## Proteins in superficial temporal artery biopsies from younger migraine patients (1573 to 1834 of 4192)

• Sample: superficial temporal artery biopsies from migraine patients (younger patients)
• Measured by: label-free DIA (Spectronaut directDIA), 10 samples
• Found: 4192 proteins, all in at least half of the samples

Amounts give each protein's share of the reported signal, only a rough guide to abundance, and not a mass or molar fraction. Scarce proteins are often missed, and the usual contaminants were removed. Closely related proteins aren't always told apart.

Rank	Gene name	Accession	Description	Share (ppm)
1573	MRPL10	Q7Z7H8	Large ribosomal subunit protein uL10m	29
1574	RIDA	P52758	2-iminobutanoate/2-iminopropanoate deaminase	29
1575	ITIH5	Q86UX2	Inter-alpha-trypsin inhibitor heavy chain H5	29
1576	IMPDH2	P12268	Inosine-5'-monophosphate dehydrogenase 2	29
1577	VAPA	Q9P0L0	Vesicle-associated membrane protein-associated protein A	29
1578	PPP1CA	P62136	Serine/threonine-protein phosphatase PP1-alpha catalytic subunit	29
1579	NDUFB6	O95139	NADH dehydrogenase [ubiquinone] 1 beta subcomplex subunit 6	29
1580	PUS1	Q9Y606	Pseudouridylate synthase 1 homolog	29
1581	GSTP1	P09211	Glutathione S-transferase P	29
1582	EIF4G1	Q04637	Eukaryotic translation initiation factor 4 gamma 1	29
1583	RAB31	Q13636	Ras-related protein Rab-31	29
1584	ARHGEF2	Q92974	Rho guanine nucleotide exchange factor 2	29
1585	PLAT	P00750	Tissue-type plasminogen activator	29
1586	LMNB2	Q03252	Lamin-B2	29
1587	CAMK2G	Q13555	Calcium/calmodulin-dependent protein kinase type II subunit gamma	29
1588	RNPEP	Q9H4A4	Aminopeptidase B	29
1589	GSS	P48637	Glutathione synthetase	29
1590	AKR1C2	P52895	Aldo-keto reductase family 1 member C2	29
1591	PLP1	P60201	Myelin proteolipid protein	29
1592	ENPP1	P22413	Ectonucleotide pyrophosphatase/phosphodiesterase family member 1	29
1593	DHRS7B	Q6IAN0	Dehydrogenase/reductase SDR family member 7B	29
1594	CUL2	Q13617	Cullin-2	29
1595	RPS12	P25398	Small ribosomal subunit protein eS12	29
1596	TMEM63A	O94886	Mechanosensitive cation channel TMEM63A	29
1597	HDGF	P51858	Hepatoma-derived growth factor	29
1598	DNAJB11	Q9UBS4	DnaJ homolog subfamily B member 11	29
1599	CYB5A	P00167	Cytochrome b5	29
1600	VAMP8	Q9BV40	Vesicle-associated membrane protein 8	29
1601	XRCC5	P13010	X-ray repair cross-complementing protein 5	29
1602	ITGB2	A0A494C0X7	Integrin beta	29
1603	LTA4H	P09960	Leukotriene A-4 hydrolase	29
1604	ARL2	P36404	ADP-ribosylation factor-like protein 2	29
1605	HARS2	P49590	Histidine--tRNA ligase, mitochondrial	29
1606	VPS25	Q9BRG1	Vacuolar protein-sorting-associated protein 25	29
1607	IRAG1	Q9Y6F6	Inositol 1,4,5-triphosphate receptor associated 1	29
1608	TCTN2	Q96GX1	Tectonic-2	29
1609	RAB27B	O00194	Ras-related protein Rab-27B	29
1610	SLC30A1	Q9Y6M5	Proton-coupled zinc antiporter SLC30A1	28
1611	PSMD7	P51665	26S proteasome non-ATPase regulatory subunit 7	28
1612	TOR1AIP2	Q8NFQ8	Torsin-1A-interacting protein 2	28
1613	ATPAF1	Q5TC12	ATP synthase mitochondrial F1 complex assembly factor 1	28
1614	UGP2	Q16851	UTP--glucose-1-phosphate uridylyltransferase	28
1615	DCTN1	Q14203	Dynactin subunit 1	28
1616	DPY19L3	Q6ZPD9	Protein C-mannosyl-transferase DPY19L3	28
1617	IST1	P53990	IST1 homolog	28
1618	LRRC8C	Q8TDW0	Volume-regulated anion channel subunit LRRC8C	28
1619	NDUFS6	O75380	NADH dehydrogenase [ubiquinone] iron-sulfur protein 6, mitochondrial	28
1620	TUBB3	Q13509	Tubulin beta-3 chain	28
1621	SNX1	Q13596	Sorting nexin-1	28
1622	CDH1	P12830	Cadherin-1	28
1623	FMC1	Q96HJ9	Protein FMC1 homolog	28
1624	MPIG6B	O95866	Megakaryocyte and platelet inhibitory receptor G6b	28
1625	ROCK2	O75116	Rho-associated protein kinase 2	28
1626	PEA15	Q15121	Astrocytic phosphoprotein PEA-15	28
1627	RPL18	Q07020	Large ribosomal subunit protein eL18	28
1628	PSMC6	P62333	26S proteasome regulatory subunit 10B	28
1629	CORO1C	Q9ULV4	Coronin-1C	28
1630	PPOX	P50336	Protoporphyrinogen oxidase	28
1631	LRP1B	Q9NZR2	Low-density lipoprotein receptor-related protein 1B	28
1632	POR	P16435	NADPH--cytochrome P450 reductase	28
1633	COPS2	P61201	COP9 signalosome complex subunit 2	28
1634	PCOLCE	Q15113	Procollagen C-endopeptidase enhancer 1	28
1635	LOX	P28300	Protein-lysine 6-oxidase	28
1636	CALHM2	Q9HA72	Calcium homeostasis modulator protein 2	28
1637	MLEC	Q14165	Malectin	28
1638	CSNK2A1	P68400	Casein kinase II subunit alpha	28
1639	MGAT1	P26572	Alpha-1,3-mannosyl-glycoprotein 2-beta-N-acetylglucosaminyltransferase	28
1640	SEC31A	O94979	Protein transport protein Sec31A	28
1641	EFR3A	Q14156	Protein EFR3 homolog A	28
1642	PRKAG1	P54619	5'-AMP-activated protein kinase subunit gamma-1	28
1643	ABHD12	Q8N2K0	Lysophosphatidylserine lipase ABHD12	28
1644	POLG2	Q9UHN1	DNA polymerase subunit gamma-2	28
1645	IDE	P14735	Insulin-degrading enzyme	28
1646	NAGA	P17050	Alpha-N-acetylgalactosaminidase	28
1647	BPHL	Q86WA6	Serine hydrolase BPHL	28
1648	CTNNB1	P35222	Catenin beta-1	28
1649	WFS1	O76024	Wolframin	28
1650	NFU1	Q9UMS0	NFU1 iron-sulfur cluster scaffold homolog, mitochondrial	27
1651	ABHD16A	O95870	Phosphatidylserine lipase ABHD16A	27
1652	NQO2	P16083	Ribosyldihydronicotinamide dehydrogenase [quinone]	27
1653	CDC37	Q16543	Hsp90 co-chaperone Cdc37	27
1654	CUL3	Q13618	Cullin-3	27
1655	MRPS26	Q9BYN8	Small ribosomal subunit protein mS26	27
1656	DCTN4	Q9UJW0	Dynactin subunit 4	27
1657	MAT2A	P31153	S-adenosylmethionine synthase isoform type-2	27
1658	TPD52L2	O43399	Tumor protein D54	27
1659	PRKDC	P78527	DNA-dependent protein kinase catalytic subunit	27
1660	IARS1	P41252	Isoleucine--tRNA ligase, cytoplasmic	27
1661	FKBP7	Q9Y680	Peptidyl-prolyl cis-trans isomerase FKBP7	27
1662	HERC4	Q5GLZ8	Probable E3 ubiquitin-protein ligase HERC4	27
1663	GNG12	Q9UBI6	Guanine nucleotide-binding protein G(I)/G(S)/G(O) subunit gamma-12	27
1664	COQ3	Q9NZJ6	Ubiquinone biosynthesis O-methyltransferase, mitochondrial	27
1665	UMPS	P11172	Uridine 5'-monophosphate synthase	27
1666	KIAA2013	Q8IYS2	Uncharacterized protein KIAA2013	27
1667	TOMM40	O96008	Mitochondrial import receptor subunit TOM40 homolog	27
1668	CCDC80	Q76M96	Coiled-coil domain-containing protein 80	27
1669	ETFRF1	Q6IPR1	Electron transfer flavoprotein regulatory factor 1	27
1670	TRIM47	Q96LD4	E3 ubiquitin-protein ligase TRIM47	27
1671	LCP1	P13796	Plastin-2	27
1672	NARS2	Q96I59	Asparaginyl-tRNA synthetase	27
1673	FARSA	Q9Y285	Phenylalanine--tRNA ligase alpha subunit	27
1674	PIEZO1	Q92508	Piezo-type mechanosensitive ion channel component 1	27
1675	HDHD5	Q9BXW7	Haloacid dehalogenase-like hydrolase domain-containing 5	27
1676	ITIH1	P19827	Inter-alpha-trypsin inhibitor heavy chain H1	27
1677	KLC1	Q07866	Kinesin light chain 1	27
1678	EPHX2	P34913	Bifunctional epoxide hydrolase 2	27
1679	ORMDL3/ORMDL1	Q8N138	ORM1-like protein 3	26
1680	TSPAN4	O14817	Tetraspanin-4	26
1681	TIMM21	Q9BVV7	Mitochondrial import inner membrane translocase subunit Tim21	26
1682	EIF3F	O00303	Eukaryotic translation initiation factor 3 subunit F	26
1683	BLVRA	P53004	Biliverdin reductase A	26
1684	DEGS1	O15121	Sphingolipid delta(4)-desaturase DES1	26
1685	ANKFY1	Q9P2R3	Rabankyrin-5	26
1686	FCGR2B	P31994	Low affinity immunoglobulin gamma Fc region receptor II-b	26
1687	TXNRD2	Q9NNW7	Thioredoxin reductase 2, mitochondrial	26
1688	PYGL	P06737	Glycogen phosphorylase, liver form	26
1689	ANGPTL2	Q9UKU9	Angiopoietin-related protein 2	26
1690	CSNK2B	P67870	Casein kinase II subunit beta	26
1691	MMP9	P14780	Matrix metalloproteinase-9	26
1692	TXNRD1	Q16881	Thioredoxin reductase 1, cytoplasmic	26
1693	BAK1	Q16611	Bcl-2 homologous antagonist/killer	26
1694	FKBP10	Q96AY3	Peptidyl-prolyl cis-trans isomerase FKBP10	26
1695	NIT2	Q9NQR4	Omega-amidase NIT2	26
1696	DDT	P30046	D-dopachrome decarboxylase	26
1697	EEF1B2	P24534	Elongation factor 1-beta	26
1698	DPP7	Q9UHL4	Dipeptidyl peptidase 2	26
1699	GUCY1B1	Q02153	Guanylate cyclase soluble subunit beta-1	26
1700	MRPL37	Q9BZE1	Large ribosomal subunit protein mL37	26
1701	ATP6V1G1	O75348	V-type proton ATPase subunit G 1	26
1702	RDH13	Q8NBN7	Retinol dehydrogenase 13	26
1703	CYP20A1	Q6UW02	Cytochrome P450 20A1	26
1704	RANBP1	P43487	Ran-specific GTPase-activating protein	26
1705	NEFL	P07196	Neurofilament light polypeptide	26
1706	TTN	Q8WZ42	Titin	26
1707	DIAPH1	O60610	Protein diaphanous homolog 1	26
1708	CPOX	P36551	Oxygen-dependent coproporphyrinogen-III oxidase, mitochondrial	26
1709	GAPVD1	Q14C86	GTPase-activating protein and VPS9 domain-containing protein 1	26
1710	OAF	Q86UD1	Out at first protein homolog	26
1711	C1QA	P02745	Complement C1q subcomponent subunit A	26
1712	RPS19	P39019	Small ribosomal subunit protein eS19	26
1713	CCDC3	Q9BQI4	Coiled-coil domain-containing protein 3	26
1714	PPP1R7	Q15435	Protein phosphatase 1 regulatory subunit 7	25
1715	SEPTIN10	Q9P0V9	Septin-10	25
1716	TPCN1	Q9ULQ1	Two pore channel protein 1	25
1717	TM9SF2	Q99805	Transmembrane 9 superfamily member 2	25
1718	SLC39A7	Q92504	Zinc transporter SLC39A7	25
1719	APLP2	Q06481	Amyloid beta precursor like protein 2	25
1720	DNAJA2	O60884	DnaJ homolog subfamily A member 2	25
1721	AKR1A1	P14550	Aldo-keto reductase family 1 member A1	25
1722	ABCG2	Q9UNQ0	Broad substrate specificity ATP-binding cassette transporter ABCG2	25
1723	LETMD1	Q6P1Q0	LETM1 domain-containing protein 1	25
1724	ATL1	Q8WXF7	Atlastin-1	25
1725	MRPL11	Q9Y3B7	Large ribosomal subunit protein uL11m	25
1726	KIF1A	Q12756	Kinesin-like protein KIF1A	25
1727	STS	P08842	Steryl-sulfatase	25
1728	IQGAP2	Q13576	Ras GTPase-activating-like protein IQGAP2	25
1729	SLC27A3	Q5K4L6	Long-chain fatty acid transport protein 3	25
1730	CNPY2	Q9Y2B0	Protein canopy homolog 2	25
1731	NXN	Q6DKJ4	Nucleoredoxin	25
1732	ADIRF	Q15847	Adipogenesis regulatory factor	25
1733	ADH1C	P00326	Alcohol dehydrogenase 1C	25
1734	EHD3	Q9NZN3	EH domain-containing protein 3	25
1735	VBP1	P61758	Prefoldin subunit 3	25
1736	S100A8	P05109	Protein S100-A8	25
1737	LYN	P07948	Tyrosine-protein kinase Lyn	25
1738	MTDH	Q86UE4	Protein LYRIC	25
1739	PSMC3	P17980	26S proteasome regulatory subunit 6A	25
1740	LPCAT3	Q6P1A2	Lysophospholipid acyltransferase 5	25
1741	NT5DC2	Q9H857	5'-nucleotidase domain-containing protein 2	25
1742	ASS1	P00966	Argininosuccinate synthase	25
1743	NFIA	Q12857	Nuclear factor 1 A-type	25
1744	CRTAC1	Q9NQ79	Cartilage acidic protein 1	25
1745	ARHGEF7	Q14155	Rho guanine nucleotide exchange factor 7	25
1746	HLA-C	P10321	HLA class I histocompatibility antigen, C alpha chain	25
1747	WARS1	P23381	Tryptophan--tRNA ligase, cytoplasmic	25
1748	LARS2	Q15031	Leucine--tRNA ligase, mitochondrial	25
1749	CTSF	Q9UBX1	Cathepsin F	25
1750	SPR	P35270	Sepiapterin reductase	25
1751	MYH13	Q9UKX3	Myosin-13	25
1752	NFASC	O94856	Neurofascin	25
1753	HTATIP2	Q9BUP3	Protein HTATIP2	25
1754	MAP1A	P78559	Microtubule-associated protein 1A	25
1755	PRORP	O15091	Mitochondrial ribonuclease P catalytic subunit	25
1756	PDCD4	Q53EL6	Programmed cell death protein 4	25
1757	PSMD6	Q15008	26S proteasome non-ATPase regulatory subunit 6	25
1758	PLXNB1	O43157	Plexin-B1	25
1759	FCGR3A	P08637	Low affinity immunoglobulin gamma Fc region receptor III-A	25
1760	DKK2	Q9UBU2	Dickkopf-related protein 2	24
1761	RMND1	Q9NWS8	Required for meiotic nuclear division protein 1 homolog	24
1762	COA6	Q5JTJ3	Cytochrome c oxidase assembly factor 6 homolog	24
1763	CCS	O14618	Copper chaperone for superoxide dismutase	24
1764	MYG1	Q9HB07	MYG1 exonuclease	24
1765	SNAP29	O95721	Synaptosomal-associated protein 29	24
1766	IGLV3-21	P80748	Immunoglobulin lambda variable 3-21	24
1767	CD99	P14209	CD99 antigen	24
1768	COX6A1	P12074	Cytochrome c oxidase subunit 6A1, mitochondrial	24
1769	SYT1	P21579	Synaptotagmin-1	24
1770	ILF2	Q12905	Interleukin enhancer-binding factor 2	24
1771	PTGES2	Q9H7Z7	Prostaglandin E synthase 2	24
1772	COL6A6	A6NMZ7	Collagen alpha-6(VI) chain	24
1773	NEFH	P12036	Neurofilament heavy polypeptide	24
1774	GPC1	P35052	Glypican-1	24
1775	CBLB	Q13191	E3 ubiquitin-protein ligase CBL-B	24
1776	FLII	Q13045	Protein flightless-1 homolog	24
1777	PRKCA	P17252	Protein kinase C alpha type	24
1778	SRL	Q86TD4	Sarcalumenin	24
1779	PFDN1	O60925	Prefoldin subunit 1	24
1780	SLC18A2	Q05940	Synaptic vesicular amine transporter	24
1781	RTN4IP1	Q8WWV3	NAD(P)H oxidoreductase RTN4IP1, mitochondrial	24
1782	CHCHD6	Q9BRQ6	MICOS complex subunit MIC25	24
1783	HPSE2	Q8WWQ2	Inactive heparanase-2	24
1784	SERPINA3	P01011	Alpha-1-antichymotrypsin	24
1785	GOLGA7	Q7Z5G4	Golgin subfamily A member 7	24
1786	PLPBP	O94903	Pyridoxal phosphate homeostasis protein	24
1787	MACROD1	Q9BQ69	ADP-ribose glycohydrolase MACROD1	24
1788	ITSN1	Q15811	Intersectin-1	24
1789	ATP5ME	P56385	ATP synthase F(0) complex subunit e, mitochondrial	24
1790	VTA1	Q9NP79	Vacuolar protein sorting-associated protein VTA1 homolog	24
1791	SSB	P05455	Lupus La protein	24
1792	HSPA2	P54652	Heat shock-related 70 kDa protein 2	24
1793	HLA-DQB1	P01920	HLA class II histocompatibility antigen, DQ beta 1 chain	24
1794	ARSD	P51689	Arylsulfatase D	24
1795	SNX17	Q15036	Sorting nexin-17	24
1796	TGFB1	P01137	Transforming growth factor beta-1 proprotein	24
1797	DEFA1/DEFA3	P59665	Neutrophil defensin 1	24
1798	ASL	P04424	Argininosuccinate lyase	24
1799	CDC42BPB	Q9Y5S2	Serine/threonine-protein kinase MRCK beta	24
1800	CKMT1A	P12532	Creatine kinase U-type, mitochondrial	24
1801	MTARC1	Q5VT66	Mitochondrial amidoxime-reducing component 1	24
1802	CYBA	P13498	Cytochrome b-245 light chain	24
1803	AGO1	Q9UL18	Protein argonaute-1	24
1804	SFRP1	Q8N474	Secreted frizzled-related protein 1	23
1805	ALOX5	P09917	Polyunsaturated fatty acid 5-lipoxygenase	23
1806	TMOD2	Q9NZR1	Tropomodulin-2	23
1807	FN3KRP	Q9HA64	Ketosamine-3-kinase	23
1808	HLA-DRA	P01903	HLA class II histocompatibility antigen, DR alpha chain	23
1809	TOM1	O60784	Target of Myb1 membrane trafficking protein	23
1810	SCG2	P13521	Secretogranin-2	23
1811	CHAD	O15335	Chondroadherin	23
1812	EIF3D	O15371	Eukaryotic translation initiation factor 3 subunit D	23
1813	CAB39	Q9Y376	Calcium-binding protein 39	23
1814	PPA1	Q15181	Inorganic pyrophosphatase	23
1815	ITIH2	P19823	Inter-alpha-trypsin inhibitor heavy chain H2	23
1816	A0A7I2V2G1	A0A7I2V2G1	Signal transducer and activator of transcription	23
1817	PDGFRL	Q15198	Platelet-derived growth factor receptor-like protein	23
1818	MOB1B/MOB1A	Q7L9L4	MOB kinase activator 1B	23
1819	COPS7A	Q9UBW8	COP9 signalosome complex subunit 7a	23
1820	DYNLL2	Q96FJ2	Dynein light chain 2, cytoplasmic	23
1821	MLYCD	O95822	Malonyl-CoA decarboxylase, mitochondrial	23
1822	GUK1	Q16774	Guanylate kinase	23
1823	NTN4	Q9HB63	Netrin-4	23
1824	TPP2	P29144	Tripeptidyl-peptidase 2	23
1825	PPP1R12B	O60237	Protein phosphatase 1 regulatory subunit 12B	23
1826	NCAM2	O15394	Neural cell adhesion molecule 2	23
1827	TOM1L2	Q6ZVM7	TOM1-like protein 2	23
1828	NDUFB7	P17568	NADH dehydrogenase [ubiquinone] 1 beta subcomplex subunit 7	23
1829	EXOC2	Q96KP1	Exocyst complex component 2	23
1830	AP2A2	O94973	AP-2 complex subunit alpha-2	23
1831	D2HGDH	Q8N465	D-2-hydroxyglutarate dehydrogenase, mitochondrial	23
1832	DDX17	Q92841	Probable ATP-dependent RNA helicase DDX17	23
1833	STX12	Q86Y82	Syntaxin-12	23
1834	TLR3	O15455	Toll-like receptor 3	23